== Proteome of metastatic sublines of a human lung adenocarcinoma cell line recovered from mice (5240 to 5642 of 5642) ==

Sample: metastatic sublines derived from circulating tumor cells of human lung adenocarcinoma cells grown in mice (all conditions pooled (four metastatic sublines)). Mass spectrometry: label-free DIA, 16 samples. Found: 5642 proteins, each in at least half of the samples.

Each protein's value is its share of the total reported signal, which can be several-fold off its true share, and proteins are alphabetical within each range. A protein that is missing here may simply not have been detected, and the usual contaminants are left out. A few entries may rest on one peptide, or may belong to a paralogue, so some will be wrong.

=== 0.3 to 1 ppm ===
Very long-chain specific acyl-CoA dehydrogenase, mitochondrial (ACADVL); Actin-like protein 6A (ACTL6A); Protein argonaute-3 (AGO3); Alpha-methylacyl-CoA racemase (AMACR); Ankyrin-1 (ANK1); Ankyrin repeat domain-containing protein 39 (ANKRD39); Anthrax toxin receptor 2 (ANTXR2); AP-4 complex subunit sigma-1 (AP4S1).
Androgen receptor (AR); Arf-GAP with Rho-GAP domain, ANK repeat and PH domain-containing protein 1 (ARAP1); Rho GTPase-activating protein 18 (ARHGAP18); Rho GTPase-activating protein 39 (ARHGAP39); ADP-ribosylation factor-like protein 2-binding protein (ARL2BP); ADP-ribosylation factor-like protein 6 (ARL6); ADP-ribosylation factor-like protein 6-interacting protein 4 (ARL6IP4); Armadillo repeat-containing protein 10 (ARMC10).
Arf-GAP with SH3 domain, ANK repeat and PH domain-containing protein 1 (ASAP1); Cyclic AMP-dependent transcription factor ATF-2 (ATF2); Mitochondrial inner membrane protease ATP23 homolog (ATP23); Plasma membrane calcium-transporting ATPase 4 (ATP2B4); Galactosylgalactosylxylosylprotein 3-beta-glucuronosyltransferase 3 (B3GAT3); Beta-1,4-galactosyltransferase 7 (B4GALT7); BPTF-associated chromatin complex component 1 (BACC1); Bcl-2-like protein 12 (BCL2L12).
Bone morphogenetic protein 1 (BMP1); BCL2/adenovirus E1B 19 kDa protein-interacting protein 3 (BNIP3); Transcription factor IIIB 90 kDa subunit (BRF1); B box and SPRY domain-containing protein (BSPRY); Butyrophilin subfamily 2 member A1 (BTN2A1); Uncharacterized protein C6orf132 (C6orf132); Carbonic anhydrase 9 (CA9); Cell adhesion molecule 4 (CADM4).
Adenylyl cyclase-associated protein 1 (CAP1); Cytosolic arginine sensor for mTORC1 subunit 2 (CASTOR2); Cyclin-T2 (CCNT2); Cdc42 effector protein 2 (CDC42EP2); Cyclin-dependent kinase 16 (CDK16); CDK5 regulatory subunit-associated protein 2 (CDK5RAP2); CDKN2AIP N-terminal-like protein (CDKN2AIPNL); Phosphatidate cytidylyltransferase 1 (CDS1).
DNA replication factor Cdt1 (CDT1); CUGBP Elav-like family member 1 (CELF1); Centrosomal protein of 112 kDa (CEP112); Centrosomal protein of 152 kDa (CEP152); Centrosomal protein of 55 kDa (CEP55); Cilia- and flagella-associated protein 418 (CFAP418); Cell growth regulator with EF hand domain protein 1 (CGREF1); Carbohydrate sulfotransferase 11 (CHST11).
Protein Churchill (CHURC1); Cyclin-dependent kinases regulatory subunit 2 (CKS2); Claudin-10 (CLDN10); C-Maf-inducing protein (CMIP); CCR4-NOT transcription complex subunit 11 (CNOT11); CCR4-NOT transcription complex subunit 6-like (CNOT6L/CNOT6); Collagen alpha-1(IV) chain (COL4A1); Copine-8 (CPNE8).
Cysteine-rich motor neuron 1 protein (CRIM1); Spliceosome-associated protein CWC27 homolog (CWC27); Death-associated protein kinase 1 (DAPK1); DDB1- and CUL4-associated factor 15 (DCAF15); ATP-dependent DNA helicase DDX11 (DDX11); ATP-dependent DNA helicase DDX31 (DDX31); Probable ATP-dependent RNA helicase DDX5 (DDX5); Dehydrogenase/reductase SDR family member 13 (DHRS13).
Probable ATP-dependent RNA helicase DHX40 (DHX40); Protein kintoun (DNAAF2); DnaJ homolog subfamily C member 10 (DNAJC10); Diphthine methyl ester synthase (DPH5); Dual specificity protein phosphatase 4 (DUSP4); Segment polarity protein dishevelled homolog DVL-1 (DVL1); Interleukin-27 subunit beta (EBI3); Protein ecdysoneless homolog (ECD).
Erythroid differentiation-related factor 1 (EDRF1); EEF1A lysine methyltransferase 4 (EEF1AKMT4); Protein EFR3 homolog A (EFR3A); Translation initiation factor eIF2B subunit delta (EIF2B4); Eukaryotic translation initiation factor 4E-binding protein 2 (EIF4EBP2); Ectonucleoside triphosphate diphosphohydrolase 3 (ENTPD3); Band 4.1-like protein 1 (EPB41L1); Band 4.1-like protein 5 (EPB41L5).
Ephrin type-B receptor 4 (EPHB4); Epidermal growth factor receptor substrate 15 (EPS15); ERI1 exoribonuclease 3 (ERI3); Epithelial splicing regulatory protein 2 (ESRP2); Exonuclease 3'-5' domain-containing protein 2 (EXD2); Exocyst complex component 3 (EXOC3); Histone-lysine N-methyltransferase EZH2 (EZH2); Fatty-acid amide hydrolase 1 (FAAH).
Uncharacterized protein FAM241A (FAM241A); Protein FAM83A (FAM83A); Protein FAM83B (FAM83B); FERM, ARHGEF and pleckstrin domain-containing protein 1 (FARP1); F-box only protein 7 (FBXO7); Choline/ethanolamine transporter FLVCR1 (FLVCR1); Forkhead box protein J2 (FOXJ2); Fibronectin type III and SPRY domain-containing protein 1 (FSD1).
Frizzled-2 (FZD2); Gamma-aminobutyric acid receptor-associated protein-like 2 (GABARAPL2); N-acetylgalactosamine kinase (GALK2); Gem-associated protein 8 (GEMIN8); Growth hormone receptor (GHR); GRB10-interacting GYF protein 1 (GIGYF1); Glycolipid transfer protein (GLTP); GDP-mannose 4,6 dehydratase (GMDS).
Dihydroxyacetone phosphate acyltransferase (GNPAT); N-acetylglucosamine-1-phosphotransferase subunit gamma (GNPTG); GPN-loop GTPase 3 (GPN3); Growth factor receptor-bound protein 10 (GRB10); Glutathione reductase, mitochondrial (GSR); General transcription factor IIH subunit 4 (GTF2H4); General transcription factor 3C polypeptide 1 (GTF3C1); Guanylate kinase (GUK1).
HAUS augmin-like complex subunit 3 (HAUS3); Homeobox protein Hox-C8 (HOXC8); Heat shock 70 kDa protein 12A (HSPA12A); Serine protease HTRA1 (HTRA1); Intraflagellar transport protein 22 homolog (IFT22); Intraflagellar transport protein 25 homolog (IFT25); Immunoglobulin superfamily member 3 (IGSF3); MICOS complex subunit MIC60 (IMMT).
Inositol polyphosphate 1-phosphatase (INPP1); Inositol polyphosphate 5-phosphatase K (INPP5K); Interleukin-1 receptor-associated kinase-like 2 (IRAK2); Interferon regulatory factor 1 (IRF1); Inositol 1,4,5-trisphosphate receptor-interacting protein (ITPRIP); Histone acetyltransferase KAT7 (KAT7); Histone acetyltransferase KAT8 (KAT8); BTB/POZ domain-containing protein KCTD9 (KCTD9).
Uncharacterized protein KIAA0930 (KIAA0930); Kinesin-like protein KIF20A (KIF20A); Kinesin-like protein KIF2B (KIF2B); Kinesin-like protein KIF3B (KIF3B); Kynurenine--oxoglutarate transaminase 1 (KYAT1); Lysosome-associated membrane glycoprotein 2 (LAMP2); Cytosol aminopeptidase (LAP3); Leukocyte receptor cluster member 8 (LENG8).
Volume-regulated anion channel subunit LRRC8D (LRRC8D); Lanosterol synthase (LSS); Lymphocyte antigen 6K (LY6K); Ly6/PLAUR domain-containing protein 3 (LYPD3); Mitogen-activated protein kinase kinase kinase 7 (MAP3K7); Microcephalin (MCPH1); Meiosis-specific coiled-coil domain-containing protein MEIOC (MEIOC); Mesoderm-specific transcript homolog protein (MEST).
[F-actin]-monooxygenase MICAL1 (MICAL1); MICOS complex subunit MIC10 (MICOS10); Motile sperm domain-containing protein 2 (MOSPD2); Large ribosomal subunit protein uL30m (MRPL30); Large ribosomal subunit protein mL39 (MRPL39); Small ribosomal subunit protein bS16m (MRPS16); Metallothionein-1F (MT1F); Bifunctional methylenetetrahydrofolate dehydrogenase/cyclohydrolase, mitochondrial (MTHFD2).
E3 ubiquitin-protein ligase MYCBP2 (MYCBP2); Myosin-14 (MYH14); Unconventional myosin-Va (MYO5A); Unconventional myosin-IXb (MYO9B); N-alpha-acetyltransferase 25, NatB auxiliary subunit (NAA25); N-acylethanolamine-hydrolyzing acid amidase (NAAA); Neuron navigator 1 (NAV1); Protein NDRG1 (NDRG1).
NADH dehydrogenase [ubiquinone] 1 alpha subcomplex subunit 1 (NDUFA1); Acyl carrier protein, mitochondrial (NDUFAB1); Nectin-2 (NECTIN2); Neuroepithelial cell-transforming gene 1 protein (NET1); Neuroglobin (NGB); Ninein-like protein (NINL); 5'-nucleotidase domain-containing protein 2 (NT5DC2); NUAK family SNF1-like kinase 2 (NUAK2).
8-oxo-dGDP phosphatase NUDT18 (NUDT18); 2'-5'-oligoadenylate synthase-like protein (OASL); Oxysterol-binding protein-related protein 10 (OSBPL10); Prolyl 4-hydroxylase subunit alpha-2 (P4HA2); PPP2R1A-PPP2R2A-interacting phosphatase regulator 1 (PABIR1); Poly(ADP-ribose) glycohydrolase (PARG); Protein PAT1 homolog 1 (PATL1); Ethanolamine-phosphate cytidylyltransferase (PCYT2).
3-phosphoinositide-dependent protein kinase 1 (PDPK1/PDPK2P); PHD finger protein 20 (PHF20); PH domain leucine-rich repeat-containing protein phosphatase 1 (PHLPP1); Group XIIA secretory phospholipase A2 (PLA2G12A); Protein PML (PML); Patatin-like phospholipase domain-containing protein 2 (PNPLA2); Patatin-like phospholipase domain-containing protein 4 (PNPLA4); DNA polymerase kappa (POLK).
Ribonuclease P/MRP protein subunit POP5 (POP5); Pancreatic progenitor cell differentiation and proliferation factor (PPDPF); Protein phosphatase inhibitor 2 (PPP1R2); Protease-associated domain-containing protein 1 (PRADC1); Prolyl endopeptidase-like (PREPL); Proteasome activator complex subunit 1 (PSME1); Proline/serine-rich coiled-coil protein 1 (PSRC1); Polypyrimidine tract-binding protein 3 (PTBP3).
Serine/threonine-protein phosphatase 2A activator (PTPA); Phosphatidylglycerophosphatase and protein-tyrosine phosphatase 1 (PTPMT1); Receptor-type tyrosine-protein phosphatase epsilon (PTPRE); 6-pyruvoyl tetrahydrobiopterin synthase (PTS); Securin (PTTG1/PTTG2); Paxillin (PXN); Glutamine--tRNA ligase (QARS1); Ras-related protein Rab-27A (RAB27A).
Rab GTPase-activating protein 1 (RABGAP1); Cell cycle checkpoint control protein RAD9A (RAD9A); Ran-binding protein 10 (RANBP10); Ras-associated and pleckstrin homology domains-containing protein 1 (RAPH1); Retinoic acid receptor gamma (RARG); RBBP8 N-terminal-like protein (RBBP8NL); RNA-binding protein 41 (RBM41); Transcription factor RFX3 (RFX3).
RANBP2-like and GRIP domain-containing protein 5/6 (RGPD5); Regulator of G-protein signaling 2 (RGS2); Rho-related GTP-binding protein RhoE (RND3); RING finger protein 223 (RNF223); RNA polymerase I-specific transcription initiation factor RRN3 (RRN3); S100P-binding protein (S100PBP); Scavenger receptor class B member 1 (SCARB1); Stearoyl-CoA desaturase 5 (SCD5).
Serine incorporator 1 (SERINC1); Epsilon-sarcoglycan (SGCE); SH3 domain-binding protein 5-like (SH3BP5L); SH3 domain-containing protein 19 (SH3D19); SH3 and multiple ankyrin repeat domains protein 2 (SHANK2); E3 ubiquitin-protein ligase SIAH1 (SIAH1); Single Ig IL-1-related receptor (SIGIRR); Suppressor of IKBKE 1 (SIKE1).
Spindle and kinetochore-associated protein 2 (SKA2); Monocarboxylate transporter 2 (SLC16A7); Sodium-dependent phosphate transporter 2 (SLC20A2); Solute carrier family 25 member 44 (SLC25A44); Acetyl-coenzyme A transporter 1 (SLC33A1); Acid sphingomyelinase-like phosphodiesterase 3b (SMPDL3B); E3 ubiquitin-protein ligase SMURF1 (SMURF1); Sorting nexin-30 (SNX30).
Sorting nexin-8 (SNX8); Sterol O-acyltransferase 1 (SOAT1); Transcription factor SOX-13 (SOX13); SLIT-ROBO Rho GTPase-activating protein 1 (SRGAP1); Serrate RNA effector molecule homolog (SRRT); Serine/arginine-rich splicing factor 7 (SRSF7); Double-stranded RNA-binding protein Staufen homolog 2 (STAU2); Serine/threonine-protein kinase 11-interacting protein (STK11IP).
Serine/threonine-protein kinase 4 (STK4); Small ubiquitin-related modifier 3 (SUMO3); Nesprin-4 (SYNE4); TGF-beta-activated kinase 1 and MAP3K7-binding protein 2 (TAB2); RISC-loading complex subunit TARBP2 (TARBP2); TBC1 domain family member 22A (TBC1D22A); TBC1 domain family member 24 (TBC1D24); Transcription factor 12 (TCF12).
Tectonic-3 (TCTN3); Very-long-chain enoyl-CoA reductase (TECR); AP-4 complex accessory subunit Tepsin (TEPSIN); Tissue factor pathway inhibitor (TFPI); Trans-Golgi network integral membrane protein 2 (TGOLN2); Peroxynitrite isomerase THAP4 (THAP4); TLE family member 5 (TLE5); Protein lifeguard 3 (TMBIM1).
Transmembrane protein 265 (TMEM265); Tumor necrosis factor receptor superfamily member 12A (TNFRSF12A); Transportin-1 (TNPO1); Trinucleotide repeat-containing gene 6A protein (TNRC6A); Tropomyosin beta chain (TPM2); Taperin (TPRN); Transformer-2 protein homolog beta (TRA2B); Trafficking protein particle complex subunit 10 (TRAPPC10).
Trafficking protein particle complex subunit 11 (TRAPPC11); Trafficking protein particle complex subunit 9 (TRAPPC9); E3 ubiquitin-protein ligase TRIM23 (TRIM23); Zinc finger protein RFP (TRIM27); E3 ubiquitin-protein ligase TRIM33 (TRIM33); TELO2-interacting protein 2 (TTI2); Tubulin beta-8 chain (TUBB8); Thioredoxin domain-containing protein 16 (TXNDC16).
Ubiquitin-protein ligase E3A (UBE3A); Ubinuclein-2 (UBN2); Ubiquitin domain-containing protein 1 (UBTD1); UBX domain-containing protein 2A (UBXN2A); Protein unc-13 homolog D (UNC13D); Ubiquitin carboxyl-terminal hydrolase 7 (USP7); UV radiation resistance-associated gene protein (UVRAG); UV-stimulated scaffold protein A (UVSSA).
Prefoldin subunit 3 (VBP1); Vacuolar protein sorting-associated protein 33B (VPS33B); WW domain-containing adapter protein with coiled-coil (WAC); WAS protein family homolog 6 (WASH6P); WD repeat-containing protein 62 (WDR62); WD repeat-containing protein 91 (WDR91); WAS/WASL-interacting protein family member 1 (WIPF1); WW domain-containing oxidoreductase (WWOX).
Xylulose kinase (XYLB); Zinc finger and BTB domain-containing protein 10 (ZBTB10); Zinc finger and BTB domain-containing protein 2 (ZBTB2); rRNA N(6)-adenosine-methyltransferase ZCCHC4 (ZCCHC4); Palmitoyltransferase ZDHHC6 (ZDHHC6); Zinc finger homeobox protein 3 (ZFHX3); Zinc finger protein 64 (ZFP64); Zinc fingers and homeoboxes protein 3 (ZHX3).
Zinc finger protein 3 (ZNF3/ZNF268); Zinc finger protein 316 (ZNF316); Zinc finger protein 324A (ZNF324/ZNF324B); Zinc finger protein 7 (ZNF7); NFX1-type zinc finger-containing protein 1 (ZNFX1); Centromere/kinetochore protein zw10 homolog (ZW10).

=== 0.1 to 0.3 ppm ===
Zinc finger protein AEBP2 (AEBP2); Alpha-1,3/1,6-mannosyltransferase ALG2 (ALG2); Ankyrin-3 (ANK3); Amyloid beta precursor protein binding family B member 1 (APBB1); Beta-1,4 N-acetylgalactosaminyltransferase 1 (B4GALNT1); Bridge-like lipid transfer protein family member 2 (BLTP2); BRCA1-associated protein (BRAP); Breast cancer type 2 susceptibility protein (BRCA2); Calcium/calmodulin-dependent protein kinase type II subunit gamma (CAMK2G); Calmodulin-regulated spectrin-associated protein 1 (CAMSAP1); Chromobox protein homolog 2 (CBX2); Cyclin-dependent kinase inhibitor 1 (CDKN1A); Ceramide synthase 6 (CERS6); Cocaine esterase (CES2); CLIP-associating protein 1 (CLASP1); CREB-binding protein (CREBBP); Death domain-associated protein 6 (DAXX); Disks large homolog 5 (DLG5); Kinetochore-associated protein DSN1 homolog (DSN1); Dysferlin (DYSF); Echinoderm microtubule-associated protein-like 2 (EML2); Receptor tyrosine-protein kinase erbB-2 (ERBB2); Fanconi anemia core complex-associated protein 100 (FAAP100); Ganglioside-induced differentiation-associated protein 1 (GDAP1); G patch domain-containing protein 2-like (GPATCH2L); 3'-5' exoribonuclease HELZ2 (HELZ2); HIG1 domain family member 2A, mitochondrial (HIGD2A); Interferon-related developmental regulator 1 (IFRD1); Protein Jumonji (JARID2).
Bifunctional arginine demethylase and lysyl-hydroxylase JMJD6 (JMJD6); Kelch repeat and BTB domain-containing protein 2 (KBTBD2); Kinesin-like protein KIF16B (KIF16B); La-related protein 6 (LARP6); Lon protease homolog 2, peroxisomal (LONP2); Lysophosphatidic acid receptor 1 (LPAR1); Leucine-rich repeat-containing protein 14 (LRRC14); Dual specificity mitogen-activated protein kinase kinase 1 (MAP2K1); Myc-associated zinc finger protein (MAZ); Protein AF-10 (MLLT10); Mitochondrial fission regulator 1-like (MTFR1L); Peptide chain release factor 1, mitochondrial (MTRF1); Multivesicular body subunit 12B (MVB12B); NEDD4-binding protein 2 (N4BP2); Neurogenic locus notch homolog protein 3 (NOTCH3); Nuclear receptor 2C2-associated protein (NR2C2AP); Pro-neuregulin-1, membrane-bound isoform (NRG1); Histone-lysine N-methyltransferase NSD2 (NSD2); Polyadenylate-binding protein 4 (PABPC4); Protein polybromo-1 (PBRM1); Plasmanylethanolamine desaturase 1 (PEDS1); E3 SUMO-protein ligase PIAS4 (PIAS4); DNA-directed RNA polymerase II subunit GRINL1A, isoforms 4/5 (POLR2M); Peroxiredoxin-5, mitochondrial (PRDX5); DNA repair and recombination protein RAD54B (RAD54B); Retinoic acid receptor alpha (RARA); Ras association domain-containing protein 1 (RASSF1); Regulator of chromosome condensation (RCC1); E3 ubiquitin-protein ligase RFWD3 (RFWD3).
E3 ubiquitin-protein ligase RNF14 (RNF14); Protein XRP2 (RP2); Protein transport protein Sec16A (SEC16A); Protein transport protein Sec61 subunit alpha isoform 1 (SEC61A1); Selenocysteine insertion sequence-binding protein 2-like (SECISBP2L); Small glutamine-rich tetratricopeptide repeat-containing protein beta (SGTB); Solute carrier organic anion transporter family member 3A1 (SLCO3A1); U11/U12 small nuclear ribonucleoprotein 48 kDa protein (SNRNP48); Transcription factor Sp4 (SP4); Kinetochore protein Spc24 (SPC24); Kinetochore protein Spc25 (SPC25); Sprouty-related, EVH1 domain-containing protein 1 (SPRED1); Serine/threonine-protein kinase 38 (STK38); Protransforming growth factor alpha (TGFA); Tight junction protein 2 (TJP2); Protein kish-A (TMEM167A); TRAF3-interacting protein 1 (TRAF3IP1); Gamma-tubulin complex component 5 (TUBGCP5); Thioredoxin-like protein 4A (TXNL4A); UBX domain-containing protein 8 (UBXN8); Serine/threonine-protein kinase ULK3 (ULK3); Ubiquitin carboxyl-terminal hydrolase 34 (USP34); Protrudin (ZFYVE27); Zinc finger protein 219 (ZNF219); Zinc finger protein 362 (ZNF362); Zinc finger protein 525 (ZNF525); Zinc finger protein 84 (ZNF84).

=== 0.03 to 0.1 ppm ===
Tyrosine-protein kinase ABL1 (ABL1); Annexin A13 (ANXA13); BCL-6 corepressor-like protein 1 (BCORL1); UPF0711 protein C18orf21 (C18orf21); Centrosomal protein of 85 kDa (CEP85); Chloride intracellular channel protein 3 (CLIC3); Lysine-specific histone demethylase 1A (KDM1A); Kinesin-like protein KIF13A (KIF13A); Leptin receptor gene-related protein (LEPROT); MAP3K12-binding inhibitory protein 1 (MBIP); Origin recognition complex subunit 5 (ORC5); 3',5'-cyclic-AMP phosphodiesterase 4D (PDE4D).
REST corepressor 3 (RCOR3); THAP domain-containing protein 1 (THAP1).

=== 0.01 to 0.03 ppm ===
Phosphatidylinositol 4-phosphate 5-kinase type-1 alpha (PIP5K1A).

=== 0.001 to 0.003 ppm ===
Activating transcription factor 7-interacting protein 2 (ATF7IP2).